== C-terminal binding protein 2 (CTBP2) in Sus scrofa [F1SDN6] ==

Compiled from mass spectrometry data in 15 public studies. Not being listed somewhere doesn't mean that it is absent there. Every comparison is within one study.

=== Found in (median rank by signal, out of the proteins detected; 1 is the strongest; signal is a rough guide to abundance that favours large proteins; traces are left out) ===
* jejunum  no. 410 of 3500 (1 study)
* artery  no. 460 of 2100 (1 study)
* pancreatic ductal organoids  no. 1500 of 8300 (1 study)
* pancreas  no. 1300 of 6500 (2 studies, 1300 to 1400)
* longissimus dorsi muscle  no. 1300 of 5100 (1 study)
* granulosa cells  no. 1400 of 4300 (1 study)
* endometrium  no. 1700 of 5100 (1 study)
* lung  no. 1900 of 4200 (2 studies, 1300 to 2500)
* pituitary gland  no. 2500 of 6400 (1 study)
* right atrium  no. 2300 of 5200 (1 study)
* left atrium  no. 2300 of 5200 (1 study)
* airway leukocytes  no. 1600 of 2400 (1 study)
* right ventricle  no. 2600 of 5000 (1 study)
* lung  no. 2600 of 4600 (1 study)
* kidney  no. 2200 of 3300 (1 study)
* left ventricle  no. 2800 of 5000 (1 study)
* anterior pituitary cells  no. 4200 of 6400 (1 study)

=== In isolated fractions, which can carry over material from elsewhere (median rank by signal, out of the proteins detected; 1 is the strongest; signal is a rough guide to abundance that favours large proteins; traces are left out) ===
* artery, decellularized extracellular matrix  no. 350 of 2400 (1 study)

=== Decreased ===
* longissimus dorsi muscle of large-body Lijiang pigs | 6 months vs 0 months old, large-body Lijiang pigs | 1.9-fold (n=3)